## MESD, LRP chaperone MESD, Equus caballus

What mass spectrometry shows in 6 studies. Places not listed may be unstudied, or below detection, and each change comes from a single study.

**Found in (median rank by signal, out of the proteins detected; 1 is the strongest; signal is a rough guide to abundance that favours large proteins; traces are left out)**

• articular cartilage  rank 1200 of 3000 (1 study)
• myofibroblasts  rank 1300 of 3200 (1 study)
• endometrium  rank 1200 of 2000 (1 study)
• superficial digital flexor tendon  rank 1900 of 4600 (1 study)
• right atrium  rank 1800 of 3900 (2 studies, 1600 to 2000)
• left ventricle  rank 1800 of 3600 (2 studies, 1600 to 2000)
• right ventricle  rank 2100 of 4600 (1 study)
• common digital extensor tendon  rank 2000 of 3800 (1 study)
• deep digital flexor tendon  rank 2000 of 3900 (1 study)
• left atrium  rank 2300 of 3800 (2 studies, 1700 to 2800)